Rattus norvegicus Tbp, TATA box binding protein

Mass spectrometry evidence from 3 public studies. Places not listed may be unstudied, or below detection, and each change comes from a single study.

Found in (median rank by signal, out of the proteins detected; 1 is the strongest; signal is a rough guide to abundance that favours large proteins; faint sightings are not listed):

R28 cells [no. 2700 of 4200 (1 study)]
heart primordium [no. 3900 of 7200 (1 study)]
primitive heart tube [no. 4400 of 7100 (1 study)]
INS-1E cells [no. 6000 of 10000 (1 study)]

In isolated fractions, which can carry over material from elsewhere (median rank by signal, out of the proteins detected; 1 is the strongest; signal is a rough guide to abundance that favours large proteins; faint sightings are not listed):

INS-1E cells, nucleus [no. 2600 of 9300 (1 study)]

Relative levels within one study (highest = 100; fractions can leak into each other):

fractions of INS-1E cells: nucleus 100, whole 17, membranes 16, cytoplasm 13

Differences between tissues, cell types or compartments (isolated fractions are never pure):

Rattus norvegicus INS-1E cells | nucleus vs total lysate | 5.4-fold higher (n=3)